# Camkv CaM kinase-like vesicle-associated protein in Rattus norvegicus

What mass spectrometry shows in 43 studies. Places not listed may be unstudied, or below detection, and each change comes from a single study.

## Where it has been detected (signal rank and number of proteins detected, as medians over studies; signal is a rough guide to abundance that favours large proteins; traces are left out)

medial prefrontal cortex — rank 170 of 4500 (1 study)
medial amygdala — rank 180 of 4500 (1 study)
hippocampus — rank 220 of 4200 (10 studies, middle half 190 to 280)
nucleus accumbens — rank 280 of 5900 (2 studies, 210 to 350)
frontal cortex — rank 300 of 5800 (2 studies, 270 to 340)
neocortex — rank 290 of 3300 (1 study)
lateral septum — rank 320 of 3800 (1 study)
cortical neurons — rank 330 of 3300 (2 studies, 280 to 380)
cerebral cortex — rank 400 of 3900 (1 study)
visual cortex — rank 400 of 1900 (1 study)
retina — rank 240 of 690 (1 study)
brain — rank 750 of 3200 (9 studies, middle half 250 to 810)
spinal cord — rank 2600 of 5500 (4 studies, 700 to 4600)
heart primordium — rank 3400 of 7200 (1 study)
INS-1E cells — rank 4400 of 10000 (1 study)

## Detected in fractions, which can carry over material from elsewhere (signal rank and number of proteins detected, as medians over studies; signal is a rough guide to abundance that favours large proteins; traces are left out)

hippocampus, synaptoneurosomes — rank 110 of 3800 (1 study)
cultured neurons, membranes — rank 96 of 2300 (1 study)
frontal cortex, synaptosomes — rank 290 of 6700 (1 study)
hippocampus, synaptosomes — rank 190 of 2100 (1 study)
striatum, membranes — rank 270 of 2400 (1 study)
prefrontal cortex, non-synaptic mitochondria — rank 170 of 960 (1 study)
prefrontal cortex, synaptosomes — rank 300 of 1800 (1 study)
prefrontal cortex, cytosol — rank 280 of 1200 (2 studies)

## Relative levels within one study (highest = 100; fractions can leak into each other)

brain 100

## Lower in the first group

right brain hemisphere of postnatal day 7 Wistar rat pups | hypoxia-ischemia with placebo vs sham surgery | 1.7-fold (n=12)

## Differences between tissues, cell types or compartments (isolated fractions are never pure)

Rattus norvegicus brain | synaptic vesicle fraction vs synaptosome fraction | 2.4-fold lower (n=3)
Rattus norvegicus INS-1E cells | cytoplasm vs total lysate | 1.5-fold lower (n=3)
Rattus norvegicus | liver vs brain | 6.8-fold lower (n=8, technical repeats)